## PEG osmotic stress versus control in leaves of the tolerant popcorn maize line 1824-2 [1-328 of 657]

Seedlings of the osmotic-tolerant popcorn maize inbred line 1824-2 were grown for 7 days with or without polyethylene glycol (PEG), which lowers water availability and mimics drought. Leaf (shoot) proteins were compared between the two conditions by label-free mass spectrometry.

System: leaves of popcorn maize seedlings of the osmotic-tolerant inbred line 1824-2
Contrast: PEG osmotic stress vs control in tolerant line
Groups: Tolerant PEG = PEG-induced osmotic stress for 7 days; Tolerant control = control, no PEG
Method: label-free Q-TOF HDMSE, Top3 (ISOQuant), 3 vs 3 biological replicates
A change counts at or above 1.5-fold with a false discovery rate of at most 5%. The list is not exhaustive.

Of 1484 proteins tested, 315 were higher and 342 lower in “Tolerant PEG” than in “Tolerant control”.

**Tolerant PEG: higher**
gene name	protein	factor	consistent replicates	q
GST1	Glutathione S-transferase 1	51×	3/3	2e-05
LOC103634220	17.4 kDa class I heat shock protein	17×	3/3	7e-05
LOC100283886	Chloroplast small heat shock protein	16×	3/3	0.0003
ROA1	DNA replication licensing factor MCM3 homolog 1	16×	3/3	1e-05
LOC103625791	S5 DRBM domain-containing protein	15×	3/3	8e-05
LOC100304363	Zinc finger (C3HC4-type RING finger) family protein	14×	3/3	2e-05
ZEAMMB73_Zm00001d003081	Glutaredoxin homolog1	13×	3/3	0.0002
LOC100193398	Superoxide dismutase	13×	3/3	0.03
OBAP1A	Oil body-associated protein 1A	11×	3/3	6e-05
LOC100502362	Eukaryotic translation initiation factor 2 beta subunit	8.2×	3/3	0.02
OBAP2B	Oil body-associated protein 2B	8.1×	3/3	0.0004
LOC100383316	Argonaute104	7.2×	3/3	0.03
ZEAMMB73_Zm00001d041656	Jasmonate-induced protein	6.1×	3/3	0.009
LOC103652717	Uncharacterized protein	5.7×	3/3	0.0008
LOC100273379	Reactive Intermediate Deaminase A chloroplastic	5.4×	3/3	0.002
LOC100502201	60S ribosomal protein L30-2	5.4×	3/3	3e-05
ZEAMMB73_Zm00001d010500	ERBB-3 BINDING PROTEIN 1	5.4×	3/3	0.002
PER1	1-Cys peroxiredoxin PER1	5.4×	3/3	3e-05
RPP2B	Large ribosomal subunit protein P2B	5.3×	3/3	0.0003
CHIB	Endochitinase B	5.2×	3/3	0.0002
A0A804N3V0	Tubulin/FtsZ 2-layer sandwich domain-containing protein	5.2×	3/3	0.0006
ZEAMMB73_Zm00001d029087	Sucrose synthase	5.1×	3/3	0.0004
LOC542421	Calnexin homolog2	5×	3/3	0.0009
LOC100191592	chitinase	5×	3/3	0.002
LOC100283929	Jasmonate-induced protein	4.9×	3/3	6e-05
A0A804N8I0	40S ribosomal protein S7	4.8×	3/3	5e-05
LOC100283115	Peptidyl-prolyl cis-trans isomerase	4.8×	3/3	0.0004
A0A804UD01	Small ribosomal subunit protein uS8c	4.7×	3/3	3e-05
LOC100285285	Cytochrome P450 family 87 subfamily A polypeptide 6	4.6×	3/3	0.0002
LOC103627237	Poly [ADP-ribose] polymerase	4.6×	3/3	0.002
LOC100193556	Small ribosomal subunit protein uS7c	4.5×	3/3	0.009
LOC103639475	Cupin type-1 domain-containing protein	4.4×	3/3	0.005
LOC100283595	NADP-dependent oxidoreductase domain-containing protein	4.3×	3/3	0.002
LOC100381552	Argonaute4a	4.3×	3/3	0.02
LOC100193705	alanine transaminase	4.3×	3/3	0.0006
DHAR3	glutathione dehydrogenase (ascorbate)	4.2×	3/3	0.002
LOC100194112	30S ribosomal protein S3_ chloroplastic	4.2×	3/3	0.0002
LOC100284304	Large ribosomal subunit protein uL6 alpha-beta domain-containing protein	4.1×	3/3	8e-05
GLN6	Glutamine synthetase root isozyme 1	4.1×	3/3	0.0008
SODA.2	Superoxide dismutase [Mn] 3.3, mitochondrial	4.1×	3/3	0.009
LOC100280838	NADH dehydrogenase [ubiquinone] 1 alpha subcomplex subunit 5_ mitochondrial	4×	3/3	0.007
ZEAMMB73_Zm00001d024966	Multisynthetase complex auxiliary component p43	4×	3/3	0.004
LOC100282951	Membrane steroid-binding protein 1	4×	3/3	0.003
LOC100284045	Thioredoxin reductase	3.9×	3/3	0.001
LOC100282808	PITH domain-containing protein	3.8×	3/3	0.0007
LOC100274379	Hydroxyproline-rich glycoprotein family protein	3.8×	3/3	0.0006
LOC100192743	Large ribosomal subunit protein uL5 C-terminal domain-containing protein	3.8×	3/3	0.001
LOC100274480	Putative desiccation-related protein LEA14	3.7×	3/3	0.01
LOC542749	Annexin	3.6×	3/3	0.001
TUBA6	Tubulin alpha-6 chain	3.6×	3/3	0.003
LOC100286246	Stress-inducible membrane pore protein	3.5×	3/3	0.001
LOC541828	glutathione transferase	3.5×	3/3	0.01
RPS11	Small ribosomal subunit protein uS17	3.5×	3/3	0.001
LOC100279844	Leucine-rich repeat (LRR) family protein	3.4×	3/3	0.004
LOC100280459	Uncharacterized protein	3.4×	3/3	0.01
LOC100282555	ER6 protein	3.4×	3/3	0.0006
LOC100272483	DUF642 domain-containing protein	3.3×	3/3	0.0007
LOC541989	serine--tRNA ligase	3.3×	3/3	0.01
LOC542737	Glucose-1-phosphate adenylyltransferase	3.3×	3/3	0.0002
P80617	Unknown protein from spot 207 of 2D-PAGE of etiolated coleoptile	3.3×	3/3	0.02
LOC542764	Superoxide dismutase	3.3×	3/3	0.002
LOC100282843	GTP-binding nuclear protein	3.3×	3/3	6e-05
LOC542195	Major latex protein 22	3.2×	3/3	0.0009
LOC542072	Glucose-1-phosphate adenylyltransferase	3.2×	3/3	0.0006
ZEAMMB73_Zm00001d014258	alanine transaminase	3.2×	3/3	0.001
ZEAMMB73_Zm00001d049407	Polyphenol oxidase chloroplastic	3.2×	3/3	0.0003
LOC100191663	RRM domain-containing protein	3.2×	3/3	0.0005
LOC100285961	T-complex protein 1 subunit gamma	3.1×	3/3	0.0004
ZEAMMB73_Zm00001d011081	Cytochrome b5	3.1×	3/3	0.001
LOC100283364	60S ribosomal protein L22-2	3.1×	3/3	0.001
LOC100282167	rRNA 2'-O-methyltransferase fibrillarin	3.1×	3/3	0.0009
LOC100272870	Acidic endochitinase	3.1×	3/3	0.004
LOC100272932	Germin-like protein	3.1×	3/3	0.004
LOC541834	Glutathione S-transferase	3.1×	3/3	0.02
LOC541901	isopentenyl-diphosphate Delta-isomerase	3.1×	3/3	0.007
LOC100282838	Peptidase M24 domain-containing protein	3.1×	3/3	0.0006
LOC100274196	Bowman-Birk serine protease inhibitors family domain-containing protein	3.1×	3/3	0.003
LOC778431	Glutamate-5-semialdehyde dehydrogenase	3×	3/3	0.002
LOC100280189	2-isopropylmalate synthase	3×	3/3	0.001
ZEAMMB73_Zm00001d034858	Inactive protein FRIGIDA	3×	3/3	0.02
ZEAMMB73_Zm00001d023749	Prolyl endopeptidase	3×	3/3	0.004
LOC101027200	Ubiquitin-like domain-containing protein	2.9×	3/3	0.0001
A0A804UN22	60S ribosomal protein L12	2.9×	3/3	0.001
LOC100283684	Uncharacterized protein	2.9×	3/3	0.01
LOC100192580	Eukaryotic translation initiation factor 3 subunit G	2.9×	3/3	0.001
ZEAMMB73_Zm00001d023215	Agmatine coumaroyltransferase	2.9×	3/3	0.0009
LOC100282762	Ubiquitin receptor RAD23	2.8×	3/3	0.04
LOC541990	glutathione transferase	2.8×	3/3	0.008
LOC100285884	Ubiquitin-like protein	2.8×	2/2	0.004
LOC103641407	Putative WD40-like beta propeller repeat family protein	2.8×	3/3	5e-05
ZEAMMB73_Zm00001d028426	40S ribosomal protein S20-1	2.7×	3/3	0.0006
ZEAMMB73_Zm00001d041663	Jasmonate-induced protein	2.7×	3/3	0.0004
LOC100279506	OSJNBb0091E11.19-like protein	2.7×	3/3	0.0004
LOC100501077	DNA replication licensing factor MCM2	2.7×	3/3	0.003
LOC100193878	60S ribosomal protein L11-1	2.7×	3/3	0.0001
ZEAMMB73_Zm00001d041657	OSJNBa0024J22.14-like protein	2.7×	3/3	0.0006
LOC100381801	Acetolactate synthase small subunit 1 chloroplastic	2.7×	3/3	0.03
LOC103638381	Formate dehydrogenase_ mitochondrial	2.6×	3/3	0.0002
ZEAMMB73_Zm00001d034914	Protein EXPORTIN 1A	2.6×	3/3	0.05
ZEAMMB73_Zm00001d047500	Large ribosomal subunit protein eL22	2.6×	3/3	0.0009
LOC100193826	hydroxyacylglutathione hydrolase	2.6×	3/3	0.008
A0A804LG22	ATP synthase subunit gamma	2.6×	3/3	0.009
ZEAMMB73_Zm00001d007757	RNA helicase	2.5×	3/3	0.04
LOC100193874	60S ribosomal protein L23	2.5×	3/3	0.001
LOC100283846	CBS domain protein	2.5×	3/3	0.0006
LOC100217251	Small ribosomal subunit protein uS8c	2.5×	3/3	0.0004
LOC100191240	Putative aldo-keto reductase 4	2.5×	3/3	0.002
LOC100037812	Aldose reductase	2.5×	3/3	0.03
LOC100278319	Cell division cycle protein 48	2.5×	3/3	0.0004
LOC606444	4-hydroxyphenylpyruvate dioxygenase	2.5×	3/3	0.01
ADF3	Actin-depolymerizing factor 3	2.5×	3/3	0.0003
LOC100285313	Glycine-rich RNA-binding protein 7	2.5×	3/3	0.008
LOC100283417	peptidylprolyl isomerase	2.5×	3/3	0.001
LOC100272696	GrpE protein homolog	2.5×	3/3	0.007
ZEAMMB73_Zm00001d046583	40S ribosomal protein S14	2.5×	3/3	0.0001
LOC100274227	40S ribosomal protein S7	2.4×	3/3	0.001
LOC100216869	40S ribosomal protein S15	2.4×	2/2	0.03
LOC100284127	SCP2 domain-containing protein	2.4×	3/3	0.009
LOC100282270	K Homology domain-containing protein	2.4×	3/3	0.01
LOC100502498	H/ACA ribonucleoprotein complex subunit 4	2.4×	3/3	0.01
LOC100282745	Protein SGT1 homolog	2.4×	3/3	0.002

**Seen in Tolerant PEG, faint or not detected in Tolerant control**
gene or accession	name	replicates detected
LOC100273341	Ribosomal protein S18	3/3
LOC103629356	Plastocyanin	3/3
A0A804Q8W4	glutaredoxin-dependent peroxiredoxin	3/3
LOC100191598	17.4 kDa class III heat shock protein	3/3
LOC100280456	Glyoxalase family protein superfamily	3/3
LOC100274324	UspA domain-containing protein	3/3
LOC100282598	Vacuolar proton pump subunit B	3/3
LOC542386	ADP/ATP translocase	3/3
HSP26	Heat shock protein 26	3/3
LOC542230	Catalase	3/3
LOC100279027	Dehydrin Xero 1	3/3
LOC100272835	DEAD-box ATP-dependent RNA helicase 8	3/3
OBAP2A	Oil body-associated protein 2A	3/3
LOC100281706	Heat shock 70 kDa protein 8	3/3
ZEAMMB73_Zm00001d018965	Xylanase inhibitor protein 1	3/3
ZEAMMB73_Zm00001d006796	NAD(P)-binding Rossmann-fold superfamily protein	3/3
ZEAMMB73_Zm00001d049179	O-methyltransferase ZRP4	3/3
ZEAMMB73_Zm00001d032405	Peroxidase	3/3
AR3	Aldose reductase	3/3
ZEAMMB73_Zm00001d031473	N-acyl-aliphatic-L-amino acid amidohydrolase	3/3
LOC100193672	60S ribosomal protein L35a-3	3/3
LOC103651028	Uncharacterized protein	3/3
LOC100216896	40S ribosomal protein S14	3/3
RNRL2	Ribonucleoside-diphosphate reductase	3/3
LOC103647708	Aconitate hydratase	3/3
LOC100274264	Malate dehydrogenase	3/3
HSP70	Heat shock 70 kDa protein	3/3
LOC100383931	Dynamin-type G domain-containing protein	3/3
LOC103641409	Beta-glucosidase 17	3/3
A0A804UHV0	Phenylalanine ammonia-lyase	3/3
LOC103629697	Ubiquitin3	3/3
ZEAMMB73_Zm00001d038776	Putative mitochondrial-processing peptidase subunit alpha-2 chloroplastic/mitochondrial	3/3
LOC103629287	Ras-related protein RABD1	3/3
A0A804PIN5	Uncharacterized protein	3/3
LOC103634611	phosphoglycerate mutase (2_3-diphosphoglycerate-independent)	3/3
LOC100283820	Serine/threonine-protein phosphatase	3/3
A0A804R153	Malic enzyme	3/3
LOC542392	Ferritin	3/3
ZEAMMB73_Zm00001d048065	Tubulin alpha chain	3/3

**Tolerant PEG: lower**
id	protein	factor	consistent replicates	q
B4F8P6	Malic enzyme	48×	2/2	0.0003
LOC100272845	Fructose-bisphosphate aldolase	35×	3/3	2e-05
LOC100194135	Agglutinin domain-containing protein	32×	3/3	3e-06
LOC542163	Putative inactive linolenate hydroperoxide lyase	24×	2/2	6e-05
ZEAMMB73_Zm00001d004342	Natterin-4	22×	3/3	2e-05
PEP1	Phosphoenolpyruvate carboxylase 1	18×	3/3	0.0002
LOC100216946	Guanine nucleotide-binding protein beta subunit-like protein	14×	3/3	2e-05
ZEAMMB73_Zm00001d047789	ATP synthase B chain	14×	3/3	3e-05
LOC100501088	GDSL esterase/lipase	14×	2/2	9e-05
P0C1M0	ATP synthase subunit gamma, chloroplastic	13×	3/3	2e-05
LOC100273752	Chlorophyll a-b binding protein_ chloroplastic	12×	3/3	2e-05
LOC100280410	Chlorophyll a-b binding protein_ chloroplastic	12×	2/2	3e-05
ZEAMMB73_Zm00001d038163	pyruvate_ phosphate dikinase	11×	3/3	4e-06
ZEAMMB73_Zm00001d021784	Chlorophyll a-b binding protein_ chloroplastic	11×	3/3	0.0001
LOC542343	Non-specific lipid-transfer protein	11×	3/3	7e-05
LOC100285487	peptidylprolyl isomerase	11×	3/3	3e-05
ZEAMMB73_Zm00001d036046	Magnesium protoporphyrin IX methyltransferase chloroplastic	10×	3/3	0.0003
LOC542525	chitinase	10×	3/3	3e-05
A0A804QL86	Aspergillus nuclease S1	9.6×	2/2	0.001
shbp1	Sedoheptulose-1_7-bisphosphatase	9.5×	2/2	0.009
RCA1	Ribulose bisphosphate carboxylase/oxygenase activase, chloroplastic	8.5×	3/3	0.0001
ZEAMMB73_Zm00001d007604	Patatin	8.4×	3/3	6e-05
LOX6	Lipoxygenase	8.3×	3/3	2e-05
ndhH	NAD(P)H-quinone oxidoreductase subunit H, chloroplastic	8.3×	2/2	0.0002
LOC100286020	Photosystem I reaction center subunit psaK, chloroplastic	8.3×	3/3	4e-05
P06671	Chlorophyll a-b binding protein, chloroplastic	7.6×	3/3	0.005
LOC100283382	Peroxidase	7.6×	3/3	2e-05
LOC100283690	thioredoxin-dependent peroxiredoxin	7.5×	3/3	0.01
LOC542321	Chlorophyll a-b binding protein_ chloroplastic	7.4×	3/3	2e-05
COMT	Caffeic acid 3-O-methyltransferase	6.9×	3/3	4e-05
LOC542530	Chlorophyll a-b binding protein_ chloroplastic	6.7×	3/3	3e-05
P19656	Non-specific lipid-transfer protein	6.4×	3/3	0.0005
glp1	Germin-like protein	6.3×	3/3	2e-05
LOC100283327	Photosystem I reaction center subunit IV A	6.3×	3/3	4e-05
LOC542126	Photosystem II subunit PsbS1	6.1×	3/3	4e-05
PAL1	Phenylalanine/tyrosine ammonia-lyase	6×	3/3	0.0003
atpB	ATP synthase subunit beta, chloroplastic	6×	3/3	2e-05
LOC103625835	Photosystem I reaction center subunit III	6×	3/3	0.003
ZEAMMB73_Zm00001d031899	malate dehydrogenase (NADP(+))	5.9×	3/3	2e-05
atpA	ATP synthase subunit alpha, chloroplastic	5.8×	3/3	2e-05
petD	Cytochrome b6-f complex subunit 4	5.6×	3/3	9e-05
LOC100273196	Fructose-bisphosphate aldolase	5.5×	3/3	0.001
A0A804MJF9	O-methyltransferase ZRP4	5.4×	3/3	0.004
GST4	Glutathione S-transferase 4	5.4×	3/3	2e-05
LOC100192106	Patellin-5	5.3×	3/3	0.0003
LOC542554	Protoporphyrinogen oxidase	5.3×	3/3	0.0002
LOC542290	Glyceraldehyde-3-phosphate dehydrogenase	5.3×	3/3	2e-05
LOC100279149	alanine transaminase	5.2×	3/3	0.0006
LOC100304239	Actin-7	5.1×	3/3	2e-05
LOC103627785	Fe2OG dioxygenase domain-containing protein	5×	3/3	0.001
LOC107648855	23 kDa subunit of oxygen evolving system of photosystem II	4.9×	3/3	0.001
gln1-3	Glutamine synthetase	4.8×	3/3	0.001
A0A804N6V2	Translation elongation factor G	4.8×	3/3	0.0006
psaA	Photosystem I P700 chlorophyll a apoprotein A1	4.8×	3/3	4e-05
LOC100274554	Alpha-galactosidase	4.8×	3/3	0.0002
petA	Cytochrome f	4.7×	3/3	0.0002
ZEAMMB73_Zm00001d034241	Malate dehydrogenase	4.5×	3/3	0.04
LOC100282665	FAD/NAD(P)-binding oxidoreductase	4.5×	3/3	2e-05
ZEAMMB73_Zm00001d004753	Dirigent protein	4.4×	3/3	0.005
LOC100276531	Aminotransferase class I/classII domain-containing protein	4.4×	3/3	0.003
ZEAMMB73_Zm00001d036371	ATP-dependent zinc metalloprotease FTSH 5 chloroplastic	4.3×	3/3	0.0005
LOC107303346	Phospholipase A1-Igamma1 chloroplastic	4.3×	3/3	0.0009
A0A804M0C2	Chlorophyll a-b binding protein_ chloroplastic	4.3×	3/3	2e-05
ZEAMMB73_Zm00001d024314	cinnamyl-alcohol dehydrogenase	4.3×	3/3	0.0008
LOC542583	NADP-dependent glyceraldehyde-3-phosphate dehydrogenase	4.3×	3/3	0.0002
A0A804NWE9	GDSL esterase/lipase	4.2×	3/3	0.0006
psaC	Photosystem I iron-sulfur center	4.2×	3/3	0.0001
LOC100281241	V-type proton ATPase subunit C	4.2×	3/3	0.001
LOC542632	Glutathione S-transferase	4.2×	3/3	0.0003
LOC100274039	Early nodulin-like protein 16	4.2×	3/3	0.0006
ZEAMMB73_Zm00001d019518	Photosystem I reaction center subunit IV A	4.2×	3/3	4e-05
psbE	Cytochrome b559 subunit alpha	4.1×	2/2	0.0003
ZEAMMB73_Zm00001d038579	Phosphoglycerate kinase	4.1×	3/3	2e-05
LOC100279270	Long-chain-fatty-acid--CoA ligase	4.1×	3/3	4e-05
petB	Cytochrome b6	4×	3/3	0.0005
psaB	Photosystem I P700 chlorophyll a apoprotein A2	4×	3/3	4e-05
LOC100274365	ribulose-phosphate 3-epimerase	4×	3/3	0.0002
LOC103629543	Photosystem II stability/assembly factor	3.9×	3/3	0.002
LOC541703	beta-glucosidase	3.9×	3/3	0.002
LOC107275245	50S ribosomal protein L12-1	3.9×	3/3	0.01
LOC100285053	Phenazine biosynthesis PhzC/PhzF protein	3.9×	3/3	0.0009
A0A804Q515	23 kDa subunit of oxygen evolving system of photosystem II	3.8×	3/3	6e-05
LOC100280823	Triose phosphate isomerase5	3.8×	3/3	0.0007
LOC100273031	NADP-dependent oxidoreductase domain-containing protein	3.8×	2/2	0.01
LOC100193636	Acetyl-CoA carboxylase	3.8×	3/3	0.0002
LOC100282760	4-(cytidine 5'-diphospho)-2-C-methyl-D-erythritol kinase	3.8×	3/3	0.0002
lox5	Lipoxygenase	3.8×	2/2	0.04
LOC542048	Plasma membrane ATPase	3.8×	3/3	0.0002
LOC100280729	Fasciclin-like arabinogalactan protein 2	3.8×	3/3	0.005
GAPA	Glyceraldehyde-3-phosphate dehydrogenase A, chloroplastic	3.7×	3/3	3e-05
LOC103634652	magnesium-protoporphyrin IX monomethyl ester (oxidative) cyclase	3.7×	3/3	0.0001
psbD_1	Photosystem II D2 protein	3.7×	3/3	3e-05
LOC542606	Uroporphyrinogen decarboxylase	3.7×	3/3	0.0003
LOC100147734	AAA+ ATPase domain-containing protein	3.6×	3/3	0.001
L-FNRII	Ferredoxin--NADP reductase_ chloroplastic	3.6×	3/3	0.0003
LOC541888	Aquaporin PIP2-1	3.5×	3/3	0.0004
ZEAMMB73_Zm00001d036535	Oxygen evolving complex 33kDa subunit	3.5×	3/3	2e-05
LOC542653	Cupin type-1 domain-containing protein	3.5×	3/3	0.0002
LOC100192462	Aspartyl protease AED3	3.5×	3/3	3e-05
LOC100280064	Glutamyl-tRNA(Gln) amidotransferase subunit A_ chloroplastic/mitochondrial	3.5×	3/3	0.0006
LOC100273201	KOW domain-containing protein	3.5×	3/3	0.0002
LOC100283991	Shikimate kinase family protein	3.5×	3/3	0.001
cl2-1	Legumin-like protein	3.5×	3/3	4e-05
ZEAMMB73_Zm00001d044648	non-reducing end alpha-L-arabinofuranosidase	3.4×	3/3	0.0008
LOC100383470	Monocopper oxidase-like protein SKU5	3.4×	3/3	0.0007
LOC100273729	SOUL heme-binding family protein	3.4×	3/3	0.001
rpl2-A	Large ribosomal subunit protein uL2cz/uL2cy	3.4×	3/3	0.0006
B6TVL4	Calcium sensing receptor, chloroplastic	3.3×	3/3	0.0006
LOC103635817	Phosphoglycerate kinase	3.3×	3/3	4e-05
LOC100279368	Late embryogenesis abundant (LEA) hydroxyproline-rich glycoprotein family	3.3×	2/2	0.03
LOC100285398	Beta-propeller domain of methanol dehydrogenase type	3.3×	3/3	0.002
LOC100282207	Glyoxylate/succinic semialdehyde reductase 1	3.3×	3/3	0.0004
LOC100273396	Actin-7	3.2×	3/3	0.0003
LOC100192861	Elongation factor Ts_ mitochondrial	3.2×	3/3	0.0003
ZEAMMB73_Zm00001d043579	GDSL esterase/lipase	3.2×	3/3	0.004
LOC100191684	Oxygen-evolving enhancer protein 1	3.2×	3/3	6e-05
LOC100283201	NAD(P)H dehydrogenase (quinone)	3.2×	2/2	0.007
A0A804UF37	Uncharacterized protein	3.2×	3/3	0.0004
LOC100284931	MPBQ/MBSQ family SAM-binding methyltransferase profile domain-containing protein	3.2×	3/3	0.04
LOC103628870	Peptidase M16C associated domain-containing protein	3.1×	3/3	0.0004
A0A804QEM1	Chlorophyll a-b binding protein_ chloroplastic	3.1×	3/3	4e-05
LOC100284565	Stem 28 kDa glycoprotein	3.1×	3/3	0.006

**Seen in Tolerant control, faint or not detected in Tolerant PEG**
gene	protein	replicates detected
ZEAMMB73_Zm00001d012675	glutathione transferase	3/3
Lhcb4*1	Chlorophyll a-b binding protein_ chloroplastic	3/3
LOC542320	Chlorophyll a-b binding protein_ chloroplastic	3/3
LOC100191140	hydroxymethylbilane synthase	3/3
PPDK1	Pyruvate, phosphate dikinase 1, chloroplastic	3/3
LOC100282222	Polyubiquitin 2	3/3
ZEAMMB73_Zm00001d046184	Peroxidase	3/3
LOC542364	Alcohol dehydrogenase-like C-terminal domain-containing protein	3/3
BZ1	Anthocyanidin 3-O-glucosyltransferase	3/3
LOC103646784	Natterin-4	3/3
LOC100192599	Rhodanese domain-containing protein	3/3
LOC100191947	Proteasome subunit alpha type	3/3
LOC100383045	PET hydrolase-like domain-containing protein	3/3
ZEAMMB73_Zm00001d004646	adenosylhomocysteinase	3/3
LOC100193626	Arginine decarboxylase	3/3
LOC100283947	Calnexin	3/3
LOC100284847	Photosystem I reaction center subunit V_ chloroplastic	3/3
LOC103635265	Methylesterase 3	3/3
LOC100193344	Ras-related protein ARA-4	3/3
A0A804NTK6	Phenylalanine ammonia-lyase	3/3
LOC100276821	Chalcone-flavonone isomerase family protein	3/3
ZEAMMB73_Zm00001d036608	alpha-glucosidase	3/3
LOC100191738	3-ketoacyl-CoA synthase	3/3
LOC100217011	Peroxidase	3/3
LOC542166	4-coumarate--CoA ligase	3/3
LOC100216780	Photosynthetic NDH subunit of subcomplex B 2 chloroplastic	3/3
LOC100278292	Photosynthetic NDH subunit of subcomplex B 2 chloroplastic	3/3
LOC100193437	Importin subunit alpha	3/3
LOC100272907	Alpha/beta hydrolase fold-3 domain-containing protein	3/3
LOC103629136	Histidine kinase/HSP90-like ATPase domain-containing protein	3/3
LOC100191631	Beta-galactosidase	3/3
LOC100272900	Malate dehydrogenase	3/3
LOC100192603	Peroxidase	3/3
IRL	Isoflavone reductase homolog IRL	3/3
LOC100191153	Peroxidase	3/3
ZEAMMB73_Zm00001d048954	GDP-mannose 3_5-epimerase 2 isoform 1	3/3
LOC100382491	Carbonic anhydrase	3/3
LOC100285089	Ubiquitin-like domain-containing protein	3/3
ZEAMMB73_Zm00001d017830	Pyrophosphate--fructose 6-phosphate 1-phosphotransferase subunit alpha 2	3/3
LOC103654777	NAD(P)-binding Rossmann-fold superfamily protein	3/3
LOC103630082	Phospholipase D	3/3
LOC100273579	Phenylalanine ammonia-lyase	3/3
A0A804ML65	prolyl aminopeptidase	3/3
LOC100285420	Polyadenylate-binding protein	3/3
LOC100282643	Ferredoxin--NADP reductase_ chloroplastic	3/3
LOC100274515	fructose-bisphosphate aldolase	3/3

Small heat shock proteins, a dehydrin, catalase, superoxide dismutase and glutathione S-transferase rise under PEG, while chlorophyll a-b binding proteins, chloroplast ATP synthase and C4 photosynthesis enzymes such as PEP carboxylase and pyruvate, phosphate dikinase fall. Oil body-associated proteins and a seed globulin also appear. These point to retained seed reserves and delayed seedling development under stress, so some changes reflect a shift in developmental stage.